# Equus caballus SERPINA1 – Serpin family A member 1

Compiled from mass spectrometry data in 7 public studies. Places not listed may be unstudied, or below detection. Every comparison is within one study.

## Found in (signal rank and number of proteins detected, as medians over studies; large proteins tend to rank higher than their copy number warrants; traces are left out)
endometrium  no. 19 of 2000 (1 study)
uterine fluid  no. 8 of 360 (1 study)
blood plasma  no. 9 of 91 (1 study)
synovial fluid  no. 32 of 420 (2 studies, 6 to 57)
blood serum  no. 9 of 23 (1 study)
seminal plasma  no. 96 of 550 (1 study)

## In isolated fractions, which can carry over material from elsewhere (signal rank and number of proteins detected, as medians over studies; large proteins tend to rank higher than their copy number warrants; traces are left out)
blood plasma, depleted of abundant proteins  no. 12 of 930 (1 study)
synovial fluid, depleted of abundant proteins  no. 43 of 280 (1 study)